Title: Bos taurus LOC789567 protein (LOC789567)

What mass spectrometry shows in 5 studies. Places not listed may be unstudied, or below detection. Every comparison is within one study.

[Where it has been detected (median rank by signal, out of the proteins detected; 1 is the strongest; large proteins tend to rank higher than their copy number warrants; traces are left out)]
- testis | no. 760 of 4400 (1 study)
- cumulus cells | no. 530 of 2100 (1 study)
- MDBK cells (Bos taurus with Caprine alphaherpesvirus 1) | no. 840 of 3100 (1 study)
- MDBK cells | no. 880 of 3100 (1 study)
- anterior pituitary | no. 1400 of 3800 (1 study)

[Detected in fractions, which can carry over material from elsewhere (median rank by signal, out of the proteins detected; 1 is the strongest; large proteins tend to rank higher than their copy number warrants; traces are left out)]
- vitreous humor, extracellular vesicles | no. 46 of 970 (1 study)